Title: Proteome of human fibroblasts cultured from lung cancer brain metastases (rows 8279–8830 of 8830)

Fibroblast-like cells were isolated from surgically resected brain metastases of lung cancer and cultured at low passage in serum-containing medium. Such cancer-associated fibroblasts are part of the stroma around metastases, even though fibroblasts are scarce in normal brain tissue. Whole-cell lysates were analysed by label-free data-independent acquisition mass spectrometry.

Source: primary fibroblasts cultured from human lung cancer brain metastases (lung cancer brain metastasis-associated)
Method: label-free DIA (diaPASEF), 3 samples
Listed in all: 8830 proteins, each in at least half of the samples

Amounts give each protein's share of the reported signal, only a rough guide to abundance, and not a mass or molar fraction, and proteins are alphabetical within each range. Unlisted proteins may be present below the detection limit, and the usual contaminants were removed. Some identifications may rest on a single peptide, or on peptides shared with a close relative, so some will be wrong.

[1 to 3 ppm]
ABCB4, Phosphatidylcholine translocator ABCB4
ADAMTS2, A disintegrin and metalloproteinase with thrombospondin motifs 2
ADAMTS7, A disintegrin and metalloproteinase with thrombospondin motifs 7
ADAMTSL1, ADAMTS-like protein 1
ADH1C, Alcohol dehydrogenase 1C
ADPRM, Manganese-dependent ADP-ribose/CDP-alcohol diphosphatase
ADSS1, Adenylosuccinate synthetase isozyme 1
AFAP1L1, Actin filament-associated protein 1-like 1
AKAP5, A-kinase anchor protein 5
AKR1E2, 1,5-anhydro-D-fructose reductase
ALG8, Dolichyl pyrophosphate Glc1Man9GlcNAc2 alpha-1,3-glucosyltransferase
AMBRA1, Activating molecule in BECN1-regulated autophagy protein 1
ANGPTL4, Angiopoietin-related protein 4
ANKRD11, Ankyrin repeat domain-containing protein 11
ANKRD49, Ankyrin repeat domain-containing protein 49
ANLN, Anillin
ANO8, Anoctamin-8
AOC1, Diamine oxidase [copper-containing]
APOBEC3B, DNA dC->dU-editing enzyme APOBEC-3B
APOLD1, Apolipoprotein L domain-containing protein 1
ARHGAP20, Rho GTPase-activating protein 20
ARHGAP25, Rho GTPase-activating protein 25
ARHGEF25, Rho guanine nucleotide exchange factor 25
ARHGEF5, Rho guanine nucleotide exchange factor 5
ARMC5, Armadillo repeat-containing protein 5
ASH1L, Histone-lysine N-methyltransferase ASH1L
ASNSD1, Asparagine synthetase domain-containing protein 1
ATF7, Cyclic AMP-dependent transcription factor ATF-7
ATRIP, ATR-interacting protein
B4GALNT1, Beta-1,4 N-acetylgalactosaminyltransferase 1
BARGIN, Bargin
BAZ1A, Bromodomain adjacent to zinc finger domain protein 1A
BCL2L2, Bcl-2-like protein 2
BCL9, B-cell CLL/lymphoma 9 protein
BLZF1, Golgin-45
BNC2, Zinc finger protein basonuclin-2
BOLA3, BolA-like protein 3
BRCA1, Breast cancer type 1 susceptibility protein
BRD10, Uncharacterized bromodomain-containing protein 10
BTBD9, BTB/POZ domain-containing protein 9
C5orf22, UPF0489 protein C5orf22
C9orf40, Uncharacterized protein C9orf40
C9orf72, Guanine nucleotide exchange factor C9orf72
CA5A, Carbonic anhydrase 5A, mitochondrial
CADPS2, Calcium-dependent secretion activator 2
CAPN15, Calpain-15
CASD1, N-acetylneuraminate (7)9-O-acetyltransferase
CAVIN4, Caveolae-associated protein 4
CBARP, Voltage-dependent calcium channel beta subunit-associated regulatory protein
CBX4, E3 SUMO-protein ligase CBX4
CCDC125, Coiled-coil domain-containing protein 125
CCDC149, Coiled-coil domain-containing protein 149
CCDC66, Coiled-coil domain-containing protein 66
CCDC85B, Coiled-coil domain-containing protein 85B
CCN3, CCN family member 3
CCNT2, Cyclin-T2
CDS1, Phosphatidate cytidylyltransferase 1
CEBPD, CCAAT/enhancer-binding protein delta
CELSR2, Cadherin EGF LAG seven-pass G-type receptor 2
CENPT, Centromere protein T
CENPX, Centromere protein X
CEP135, Centrosomal protein of 135 kDa
CEP76, Centrosomal protein of 76 kDa
CEP89, Centrosomal protein of 89 kDa
CGREF1, Cell growth regulator with EF hand domain protein 1
CGRRF1, Cell growth regulator with RING finger domain protein 1
CIZ1, Cip1-interacting zinc finger protein
CLOCK, Circadian locomoter output cycles protein kaput
CNK3/IPCEF1, CNK3/IPCEF1 fusion protein
COL21A1, Collagen alpha-1(XXI) chain
COL6A6, Collagen alpha-6(VI) chain
COPS9, COP9 signalosome complex subunit 9
CPEB1, Cytoplasmic polyadenylation element-binding protein 1
CPEB4, Cytoplasmic polyadenylation element-binding protein 4
CPT1C, Palmitoyl thioesterase CPT1C
CREB3L2, Cyclic AMP-responsive element-binding protein 3-like protein 2
CTTNBP2, Cortactin-binding protein 2
CXADR, Coxsackievirus and adenovirus receptor
CYB5D2, Neuferricin
CYB5R4, Cytochrome b5 reductase 4
DCAF10, DDB1- and CUL4-associated factor 10
DGCR6, Protein DGCR6
DHDDS, Dehydrodolichyl diphosphate synthase complex subunit DHDDS
DHRS3, Short-chain dehydrogenase/reductase 3
DISC1, Disrupted in schizophrenia 1 protein
DLGAP3, Disks large-associated protein 3
DNAH1, Dynein axonemal heavy chain 1
DNAJC12, DnaJ homolog subfamily C member 12
DOT1L, Histone-lysine N-methyltransferase, H3 lysine-79 specific
DSN1, Kinetochore-associated protein DSN1 homolog
DYNC1I1, Cytoplasmic dynein 1 intermediate chain 1
DYRK1B, Dual specificity tyrosine-phosphorylation-regulated kinase 1B
EBAG9, Receptor-binding cancer antigen expressed on SiSo cells
EBF2, Transcription factor COE2
EIF2AK1, Eukaryotic translation initiation factor 2-alpha kinase 1
ELF2, ETS-related transcription factor Elf-2
ELL, RNA polymerase II elongation factor ELL
ENDOV, Endonuclease V
EOLA1/EOLA2, Protein EOLA1
EPC2, Enhancer of polycomb homolog 2
EPHA5, Ephrin type-A receptor 5
EPHX2, Bifunctional epoxide hydrolase 2
EPPK1, Epiplakin
ERC2, ERC protein 2
ERICH5, Glutamate-rich protein 5
EVC, EvC complex member EVC
EVC2, Limbin
EVI2B, Protein EVI2B
EXD3, Exonuclease mut-7 homolog
F2R, Proteinase-activated receptor 1
FAAP100, Fanconi anemia core complex-associated protein 100
FAM111A, Serine protease FAM111A
FAM161A, Protein FAM161A
FAM174A, Membrane protein FAM174A
FAM184A, Protein FAM184A
FAM219A, Protein FAM219A
FAM222B, Protein FAM222B
FBH1, F-box DNA helicase 1
FBN2, Fibrillin-2
FBXL17, F-box/LRR-repeat protein 17
FBXL7, F-box/LRR-repeat protein 7
FCER2, Low affinity immunoglobulin epsilon Fc receptor
FEM1A, Protein fem-1 homolog A
FGD6, FYVE, RhoGEF and PH domain-containing protein 6
FLYWCH1, FLYWCH-type zinc finger-containing protein 1
FMNL1, Formin-like protein 1
FOXC2, Forkhead box protein C2
FOXJ3, Forkhead box protein J3
GAB2, GRB2-associated-binding protein 2
GABPB1, GA-binding protein subunit beta-1
GAP43, Neuromodulin
GAS6, Growth arrest-specific protein 6
GATA6, Transcription factor GATA-6
GDF10, Growth/differentiation factor 10
GLIS3, Zinc finger protein GLIS3
GPATCH2, G patch domain-containing protein 2
GPATCH2L, G patch domain-containing protein 2-like
GPBP1L1, Vasculin-like protein 1
GPRASP1, G-protein coupled receptor-associated sorting protein 1
GPRIN2, G protein-regulated inducer of neurite outgrowth 2
GRB14, Growth factor receptor-bound protein 14
GRIP1, Glutamate receptor-interacting protein 1
GTF2IRD2B/GTF2IRD2, General transcription factor II-I repeat domain-containing protein 2B
HAUS7, HAUS augmin-like complex subunit 7
HAVCR2, Hepatitis A virus cellular receptor 2
HELLS, Lymphoid-specific helicase
HERC3, Probable E3 ubiquitin-protein ligase HERC3
HEXIM2, Protein HEXIM2
HGF, Hepatocyte growth factor
HMGXB4, HMG domain-containing protein 4
HOMEZ, Homeobox and leucine zipper protein Homez
HPS4, BLOC-3 complex member HPS4
HRH1, Histamine H1 receptor
ICE1, Little elongation complex subunit 1
IDNK, Probable gluconokinase
IFI30, Gamma-interferon-inducible lysosomal thiol reductase
IGFBP6, Insulin-like growth factor-binding protein 6
IL22RA1, Interleukin-22 receptor subunit alpha-1
ING1, Inhibitor of growth protein 1
INIP, SOSS complex subunit C
INMT, Indolethylamine N-methyltransferase
INTU, Protein inturned
IQCB1, IQ calmodulin-binding motif-containing protein 1
IQCJ-SCHIP1/SCHIP1, IQCJ-SCHIP1 readthrough transcript protein
IRF6, Interferon regulatory factor 6
IRS1, Insulin receptor substrate 1
ITGB3, Integrin beta-3
JMJD1C, Probable JmjC domain-containing histone demethylation protein 2C
KAT14, Cysteine-rich protein 2-binding protein
KATNBL1, KATNB1-like protein 1
KBTBD12, Kelch repeat and BTB domain-containing protein 12
KBTBD4, Kelch repeat and BTB domain-containing protein 4
KCNK2, Potassium channel subfamily K member 2
KCNN4, Intermediate conductance calcium-activated potassium channel protein 4
KCTD17, BTB/POZ domain-containing protein KCTD17
KCTD2, BTB/POZ domain-containing protein KCTD2
KCTD3, BTB/POZ domain-containing protein KCTD3
KIRREL3, Kin of IRRE-like protein 3
KITLG, Kit ligand
KLF3, Krueppel-like factor 3
KLHL15, Kelch-like protein 15
KLHL29, Kelch-like protein 29
KLHL7, Kelch-like protein 7
KMT2C, Histone-lysine N-methyltransferase 2C
L3MBTL3, Lethal(3)malignant brain tumor-like protein 3
LAMA5, Laminin subunit alpha-5
LCK, Tyrosine-protein kinase Lck
LCTL, Lactase-like protein
LENG1, Leukocyte receptor cluster member 1
LIFR, Leukemia inhibitory factor receptor
LPXN, Leupaxin
LRFN2, Leucine-rich repeat and fibronectin type-III domain-containing protein 2
LRIG2, Leucine-rich repeats and immunoglobulin-like domains protein 2
LRP1B, Low-density lipoprotein receptor-related protein 1B
LRP8, Low-density lipoprotein receptor-related protein 8
LTBP4, Latent-transforming growth factor beta-binding protein 4
MAFF, Transcription factor MafF
MALSU1, Mitochondrial assembly of ribosomal large subunit protein 1
MAML1, Mastermind-like protein 1
MAML2, Mastermind-like protein 2
MAP3K1, Mitogen-activated protein kinase kinase kinase 1
MAP9, Microtubule-associated protein 9
MARCHF7, E3 ubiquitin-protein ligase MARCHF7
MARK1, Serine/threonine-protein kinase MARK1
MBD4, Methyl-CpG-binding domain protein 4
MCRS1, Microspherule protein 1
MDGA2, MAM domain-containing glycosylphosphatidylinositol anchor protein 2
MED11, Mediator of RNA polymerase II transcription subunit 11
MED26, Mediator of RNA polymerase II transcription subunit 26
MEF2C, Myocyte-specific enhancer factor 2C
MELK, Maternal embryonic leucine zipper kinase
MGAT5B, Alpha-1,6-mannosylglycoprotein 6-beta-N-acetylglucosaminyltransferase B
MINDY4, Probable ubiquitin carboxyl-terminal hydrolase MINDY-4
MNT, Max-binding protein MNT
MOSPD3, Motile sperm domain-containing protein 3
MRFAP1L2, MORF4 family associated protein 1 like 2
MRNIP, MRN complex-interacting protein
MSANTD2, Myb/SANT-like DNA-binding domain-containing protein 2
MSX2, Homeobox protein MSX-2
MTERF3, Transcription termination factor 3, mitochondrial
MTMR11, Myotubularin-related protein 11
MTRF1, Peptide chain release factor 1, mitochondrial
MYO7B, Unconventional myosin-VIIb
NAALAD2, N-acetylated-alpha-linked acidic dipeptidase 2
NCAM2, Neural cell adhesion molecule 2
NCAPH2, Condensin-2 complex subunit H2
NCR3LG1, Natural cytotoxicity triggering receptor 3 ligand 1
NDN, Necdin
NEK4, Serine/threonine-protein kinase Nek4
NEURL4, Neuralized-like protein 4
NFATC3, Nuclear factor of activated T-cells, cytoplasmic 3
NICN1, Nicolin-1
NOL12, Nucleolar protein 12
NPHP4, Nephrocystin-4
NR2C1, Nuclear receptor subfamily 2 group C member 1
NR2F6, Nuclear receptor subfamily 2 group F member 6
NSD1, Histone-lysine N-methyltransferase, H3 lysine-36 specific
NSD2, Histone-lysine N-methyltransferase NSD2
NSRP1, Nuclear speckle splicing regulatory protein 1
NSUN3, tRNA (cytosine(34)-C(5))-methyltransferase, mitochondrial
NUAK1, NUAK family SNF1-like kinase 1
NUF2, Kinetochore protein Nuf2
OAS1, 2'-5'-oligoadenylate synthase 1
ODF2, Outer dense fiber protein 2
OGFOD2, 2-oxoglutarate and iron-dependent oxygenase domain-containing protein 2
OLFM2, Noelin-2
OLFML2B, Olfactomedin-like protein 2B
OPCML, Opioid-binding protein/cell adhesion molecule
OSBPL6, Oxysterol-binding protein-related protein 6
OTUD5, OTU domain-containing protein 5
PAN3, PAN2-PAN3 deadenylation complex subunit PAN3
PAPLN, Papilin
PAPOLG, Poly(A) polymerase gamma
PARP2, Poly [ADP-ribose] polymerase 2
PCDH7, Protocadherin-7
PCDHB3, Protocadherin beta-3
PCDHB5, Protocadherin beta-5
PCDHGA6, Protocadherin gamma-A6
PCDHGA9, Protocadherin gamma-A9
PCLO, Protein piccolo
PCTP, Phosphatidylcholine transfer protein
PDE3A, cGMP-inhibited 3',5'-cyclic phosphodiesterase 3A
PDE4D, 3',5'-cyclic-AMP phosphodiesterase 4D
PDGFC, Platelet-derived growth factor C
PDGFD, Platelet-derived growth factor D
PEAR1, Platelet endothelial aggregation receptor 1
PGR, Progesterone receptor
PHLDB3, Pleckstrin homology-like domain family B member 3
PHLPP1, PH domain leucine-rich repeat-containing protein phosphatase 1
PHYHD1, Phytanoyl-CoA dioxygenase domain-containing protein 1
PI16, Peptidase inhibitor 16
PICK1, PRKCA-binding protein
PIGH, Phosphatidylinositol N-acetylglucosaminyltransferase subunit H
PIGL, N-acetylglucosaminyl-phosphatidylinositol de-N-acetylase
PIK3C2B, Phosphatidylinositol 4-phosphate 3-kinase C2 domain-containing subunit beta
PLCE1, 1-phosphatidylinositol 4,5-bisphosphate phosphodiesterase epsilon-1
PLEKHH2, Pleckstrin homology domain-containing family H member 2
PLXNA4, Plexin-A4
PNMA8B, Paraneoplastic antigen-like protein 8B
PNPLA7, Patatin-like phospholipase domain-containing protein 7
POC5, Centrosomal protein POC5
POF1B, Protein POF1B
POGK, Pogo transposable element with KRAB domain
POLA1, DNA polymerase alpha catalytic subunit
POLR1H, DNA-directed RNA polymerase I subunit RPA12
PPFIA3, Liprin-alpha-3
PPM1D, Protein phosphatase 1D
PPP1R3A, Protein phosphatase 1 regulatory subunit 3A
PPP1R3B, Protein phosphatase 1 regulatory subunit 3B
PRIM1, DNA primase small subunit
PRIMPOL, DNA-directed primase/polymerase protein
PRKN, E3 ubiquitin-protein ligase parkin
PRMT6, Protein arginine N-methyltransferase 6
PRR12, Proline-rich protein 12
PRR16, Protein Largen
PRRT3, Proline-rich transmembrane protein 3
PRSS12, Neurotrypsin
PTK2B, Protein-tyrosine kinase 2-beta
PTPN18, Tyrosine-protein phosphatase non-receptor type 18
PTPRU, Receptor-type tyrosine-protein phosphatase U
PTPRZ1, Receptor-type tyrosine-protein phosphatase zeta
RAD17, Cell cycle checkpoint protein RAD17
RAI1, Retinoic acid-induced protein 1
RANBP17, Ran-binding protein 17
RASSF3, Ras association domain-containing protein 3
RAVER2, Ribonucleoprotein PTB-binding 2
RBM41, RNA-binding protein 41
RBM45, RNA-binding protein 45
RBM4B, RNA-binding protein 4B
RBM7, RNA-binding protein 7
RBMX2, RNA-binding motif protein, X-linked 2
RC3H2, Roquin-2
RECQL5, ATP-dependent DNA helicase Q5
RELL1, RELT-like protein 1
REPS2, RalBP1-associated Eps domain-containing protein 2
RFPL3S, Putative protein RFPL3S
RFX2, DNA-binding protein RFX2
RFXAP, Regulatory factor X-associated protein
RGS12, Regulator of G-protein signaling 12
RGS20, Regulator of G-protein signaling 20
RHBDF2, Inactive rhomboid protein 2
RIT1, GTP-binding protein Rit1
RLF, Zinc finger protein Rlf
RNF19A, E3 ubiquitin-protein ligase RNF19A
ROR1, Inactive tyrosine-protein kinase transmembrane receptor ROR1
RPS6KA1, Ribosomal protein S6 kinase alpha-1
RSRC1, Serine/Arginine-related protein 53
RTL5, Retrotransposon Gag-like protein 5
RTP4, Receptor-transporting protein 4
RUSC2, AP-4 complex accessory subunit RUSC2
SARDH, Sarcosine dehydrogenase, mitochondrial
SBSPON, Somatomedin-B and thrombospondin type-1 domain-containing protein
SECISBP2, Selenocysteine insertion sequence-binding protein 2
SEMA3D, Semaphorin-3D
SENP6, Sentrin-specific protease 6
SETD2, Histone-lysine N-methyltransferase SETD2
SGCG, Gamma-sarcoglycan
SGO2, Shugoshin 2
SH2D5, SH2 domain-containing protein 5
SHC2, SHC-transforming protein 2
SHPRH, E3 ubiquitin-protein ligase SHPRH
SHROOM1, Protein Shroom1
SLBP, Histone RNA hairpin-binding protein
SLC16A4, Monocarboxylate transporter 5
SLC25A2, Mitochondrial ornithine transporter 2
SLC27A6, Long-chain fatty acid transport protein 6
SLC29A2, Equilibrative nucleoside transporter 2
SLC35A1, CMP-sialic acid transporter
SLC35D2, Nucleotide sugar transporter SLC35D2
SLC35G2, Solute carrier family 35 member G2
SLC41A1, Solute carrier family 41 member 1
SLC43A1, Large neutral amino acids transporter small subunit 3
SLC47A1, Multidrug and toxin extrusion protein 1
SLC4A8, Electroneutral sodium bicarbonate exchanger 1
SLC7A14, Solute carrier family 7 member 14
SLF2, SMC5-SMC6 complex localization factor protein 2
SLIT3, Slit homolog 3 protein
SMIM13, Small integral membrane protein 13
SMIM19, Small integral membrane protein 19
SMYD4, Protein-lysine N-methyltransferase SMYD4
SNN, Stannin
SNPH, Syntaphilin
SNRK, SNF-related serine/threonine-protein kinase
SNRNP35, U11/U12 small nuclear ribonucleoprotein 35 kDa protein
SOCS6, Suppressor of cytokine signaling 6
SPDL1, Protein Spindly
SPINT2, Kunitz-type protease inhibitor 2
SPRY2, Protein sprouty homolog 2
ST3GAL5, Lactosylceramide alpha-2,3-sialyltransferase
ST6GALNAC4, Alpha-N-acetyl-neuraminyl-2,3-beta-galactosyl-1,3-N-acetyl-galactosaminide alpha-2,6-sialyltransferase
STRADB, STE20-related kinase adapter protein beta
SUDS3, Sin3 histone deacetylase corepressor complex component SDS3
SYCE1, Synaptonemal complex central element protein 1
SYCP2L, Synaptonemal complex protein 2-like
SYT15/SYT15B, Synaptotagmin-15
TADA3, Transcriptional adapter 3
TAF2, Transcription initiation factor TFIID subunit 2
TAF5, Transcription initiation factor TFIID subunit 5
TANC2, Protein TANC2
TASOR2, Protein TASOR 2
TBC1D31, TBC1 domain family member 31
TBKBP1, TANK-binding kinase 1-binding protein 1
TENM2, Teneurin-2
TENM4, Teneurin-4
TENT2, Poly(A) RNA polymerase GLD2
TESK2, Dual specificity testis-specific protein kinase 2
THAP4, Peroxynitrite isomerase THAP4
THBS3, Thrombospondin-3
THEMIS2, Protein THEMIS2
TICAM1, TIR domain-containing adapter molecule 1
TMEM117, Transmembrane protein 117
TMEM200B, Transmembrane protein 200B
TNFRSF10C, Tumor necrosis factor receptor superfamily member 10C
TNIK, TRAF2 and NCK-interacting protein kinase
TNRC18, Trinucleotide repeat-containing gene 18 protein
TNRC6A, Trinucleotide repeat-containing gene 6A protein
TOGARAM1, TOG array regulator of axonemal microtubules protein 1
TOP2A, DNA topoisomerase 2-alpha
TPX2, Targeting protein for Xklp2
TRMT10A, tRNA methyltransferase 10 homolog A
TRO, Trophinin
TRPC1, Short transient receptor potential channel 1
TSTD1, Thiosulfate:glutathione sulfurtransferase
TSTD2, Thiosulfate sulfurtransferase/rhodanese-like domain-containing protein 2
TTC12, Tetratricopeptide repeat protein 12
TTC33, Tetratricopeptide repeat protein 33
TULP4, Tubby-related protein 4
TWIST2, Twist-related protein 2
TYRO3, Tyrosine-protein kinase receptor TYRO3
UBXN8, UBX domain-containing protein 8
ULBP3, UL16-binding protein 3
UNKL, Putative E3 ubiquitin-protein ligase UNKL
USP12, Ubiquitin carboxyl-terminal hydrolase 12
UVSSA, UV-stimulated scaffold protein A
VDR, Vitamin D3 receptor
VSIR, V-type immunoglobulin domain-containing suppressor of T-cell activation
WHAMM, WASP homolog-associated protein with actin, membranes and microtubules
WRAP73, WD repeat-containing protein WRAP73
WWC1, Protein KIBRA
YOD1, Ubiquitin thioesterase OTU1
ZBTB2, Zinc finger and BTB domain-containing protein 2
ZBTB21, Zinc finger and BTB domain-containing protein 21
ZC3H10, Zinc finger CCCH domain-containing protein 10
ZC3H12A, Endoribonuclease ZC3H12A
ZC3H3, Zinc finger CCCH domain-containing protein 3
ZCCHC7, Zinc finger CCHC domain-containing protein 7
ZCCHC9, Zinc finger CCHC domain-containing protein 9
ZFHX3, Zinc finger homeobox protein 3
ZFHX4, Zinc finger homeobox protein 4
ZFP92, Zinc finger protein 92 homolog
ZFY/ZFX, Zinc finger Y-chromosomal protein
ZKSCAN8, Zinc finger protein with KRAB and SCAN domains 8
ZNF106, Zinc finger protein 106
ZNF185, Zinc finger protein 185
ZNF280C, Zinc finger protein 280C
ZNF30, Zinc finger protein 30
ZNF445, Zinc finger protein 445
ZNF569, Zinc finger protein 569
ZNF609, Zinc finger protein 609
ZNF618, Zinc finger protein 618
ZNF644, Zinc finger protein 644
ZNF667, Zinc finger protein 667
ZNF768, Zinc finger protein 768
ZZZ3, ZZ-type zinc finger-containing protein 3

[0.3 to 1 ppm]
ADGRG6, Adhesion G-protein coupled receptor G6
AFF1, AF4/FMR2 family member 1
AFF3, AF4/FMR2 family member 3
ANKRD12, Ankyrin repeat domain-containing protein 12
ANKRD26, Ankyrin repeat domain-containing protein 26
ANKRD31, Ankyrin repeat domain-containing protein 31
ANKRD36/ANKRD36B, Ankyrin repeat domain-containing protein 36A
ANKRD6, Ankyrin repeat domain-containing protein 6
AR, Androgen receptor
ATP2C2, Calcium-transporting ATPase type 2C member 2
B3GNT2, N-acetyllactosaminide beta-1,3-N-acetylglucosaminyltransferase 2
BRSK2, Serine/threonine-protein kinase BRSK2
C12orf60, Uncharacterized protein C12orf60
CA13, Carbonic anhydrase 13
CARD10, Caspase recruitment domain-containing protein 10
CCDC18, Coiled-coil domain-containing protein 18
CCDC85C, Coiled-coil domain-containing protein 85C
CELSR1, Cadherin EGF LAG seven-pass G-type receptor 1
CEP55, Centrosomal protein of 55 kDa
CFAP157, Cilia- and flagella-associated protein 157
CFAP251, Cilia- and flagella-associated protein 251
CHAF1A, Chromatin assembly factor 1 subunit A
CHTF18, Chromosome transmission fidelity protein 18 homolog
DBH, Dopamine beta-hydroxylase
DBP, D site-binding protein
DLG3, Disks large homolog 3
DLGAP5, Disks large-associated protein 5
DYRK3, Dual specificity tyrosine-phosphorylation-regulated kinase 3
E2F3, Transcription factor E2F3
E4F1, Transcription factor E4F1
ESRRA, Steroid hormone receptor ERR1
EZH1, Histone-lysine N-methyltransferase EZH1
FAIM2, Protein lifeguard 2
FAM186A, Protein FAM186A
FAM83G, Protein FAM83G
FBXO10, F-box only protein 10
FGF13, Fibroblast growth factor 13
FLT1, Vascular endothelial growth factor receptor 1
FLT3LG, Fms-related tyrosine kinase 3 ligand
FOXO1, Forkhead box protein O1
GMCL1, Germ cell-less protein-like 1
HMG20B, SWI/SNF-related matrix-associated actin-dependent regulator of chromatin subfamily E member 1-related
IGSF3, Immunoglobulin superfamily member 3
ISG20, Interferon-stimulated gene 20 kDa protein
KALRN, Kalirin
KIF3C, Kinesin-like protein KIF3C
KIFC1, Kinesin-like protein KIFC1
KMT2B, Histone-lysine N-methyltransferase 2B
MAGEB4, Melanoma-associated antigen B4
MKI67, Proliferation marker protein Ki-67
NACA4P, Putative nascent polypeptide-associated complex subunit alpha-like protein
NAV2, Neuron navigator 2
PPARGC1B, Peroxisome proliferator-activated receptor gamma coactivator 1-beta
PPP1R13B, Apoptosis-stimulating of p53 protein 1
PRKCG, Protein kinase C gamma type
PROX2, Prospero homeobox protein 2
PTPRB, Receptor-type tyrosine-protein phosphatase beta
QSER1, Glutamine and serine-rich protein 1
RCSD1, CapZ-interacting protein
RPGR, X-linked retinitis pigmentosa GTPase regulator
RPS6KL1, Ribosomal protein S6 kinase-like 1
SCN2A, Sodium channel protein type 2 subunit alpha
SLC28A1, Sodium/nucleoside cotransporter 1
SLC7A8, Large neutral amino acids transporter small subunit 2
SPAM1, Hyaluronidase PH-20
SPRING1, SREBP regulating gene protein
SSH2, Protein phosphatase Slingshot homolog 2
TAF11, Transcription initiation factor TFIID subunit 11
TFAP4, Transcription factor AP-4
TICAM2, TIR domain-containing adapter molecule 2
TOB2, Protein Tob2
TSPYL4, Testis-specific Y-encoded-like protein 4
USP36, Ubiquitin carboxyl-terminal hydrolase 36
WDR62, WD repeat-containing protein 62
XAF1, XIAP-associated factor 1
XIRP1, Xin actin-binding repeat-containing protein 1
XIRP2, Xin actin-binding repeat-containing protein 2
ZDHHC21, Palmitoyltransferase ZDHHC21
ZDHHC7, Palmitoyltransferase ZDHHC7
ZMYM1, Zinc finger MYM-type protein 1
ZNF12, Zinc finger protein 12
ZNF423, Zinc finger protein 423
ZNF503, Zinc finger protein 503
ZRSR2, U2 small nuclear ribonucleoprotein auxiliary factor 35 kDa subunit-related protein 2
ZSCAN26, Zinc finger and SCAN domain-containing protein 26

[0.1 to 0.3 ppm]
ADHFE1, Hydroxyacid-oxoacid transhydrogenase, mitochondrial
AMH, Muellerian-inhibiting factor
CSMD1, CUB and sushi domain-containing protein 1
DNAH8, Dynein axonemal heavy chain 8
FABP5P3, Putative fatty acid-binding protein 5-like protein 3
GABRA3, Gamma-aminobutyric acid receptor subunit alpha-3
GOLGA8R, Golgin subfamily A member 8R
L1CAM, Neural cell adhesion molecule L1
MNS1, Meiosis-specific nuclear structural protein 1
OTUD3, OTU domain-containing protein 3
REXO1, RNA exonuclease 1 homolog
SNAPC1, snRNA-activating protein complex subunit 1
TEKT1, Tektin-1
WDHD1, WD repeat and HMG-box DNA-binding protein 1
WDR87, WD repeat-containing protein 87
YAF2, YY1-associated factor 2

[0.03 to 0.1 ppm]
CCDC42, Coiled-coil domain-containing protein 42
LAMB4, Laminin subunit beta-4
MOV10L1, RNA helicase Mov10l1
NARF, Nuclear prelamin A recognition factor
ZSCAN5A, Zinc finger and SCAN domain-containing protein 5A

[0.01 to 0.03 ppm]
MIPOL1, Mirror-image polydactyly gene 1 protein
PDZRN4, PDZ domain-containing RING finger protein 4